== Cricetulus griseus Adenosylhomocysteinase (Ahcy) [G3HAN8] ==

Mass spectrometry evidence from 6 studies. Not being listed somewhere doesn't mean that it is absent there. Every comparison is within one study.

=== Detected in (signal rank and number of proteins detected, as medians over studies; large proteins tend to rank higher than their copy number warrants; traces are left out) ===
CHO-K1 cells | rank 130 of 3700 (4 studies, 95 to 240)
CHO cells | rank 88 of 1100 (1 study)
CHO-K1GS cells | rank 670 of 4700 (1 study)

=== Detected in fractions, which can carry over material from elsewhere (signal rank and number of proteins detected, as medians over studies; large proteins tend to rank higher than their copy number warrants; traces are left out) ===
CHO cells, culture medium | rank 170 of 1400 (1 study)